I79_004283 (P-type Ca(2+) transporter) in Cricetulus griseus

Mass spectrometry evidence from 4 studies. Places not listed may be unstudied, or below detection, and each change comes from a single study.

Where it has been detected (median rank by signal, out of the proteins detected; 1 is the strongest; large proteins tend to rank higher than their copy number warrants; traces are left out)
• CHO-K1GS cells [#180 of 4700 (1 study)]
• CHO-K1 cells [#290 of 4400 (3 studies, 190 to 440)]

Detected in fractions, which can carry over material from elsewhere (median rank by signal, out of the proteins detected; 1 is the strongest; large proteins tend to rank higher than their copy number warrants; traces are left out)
• CHO cells, subcellular fractions pooled [#290 of 4600 (1 study)]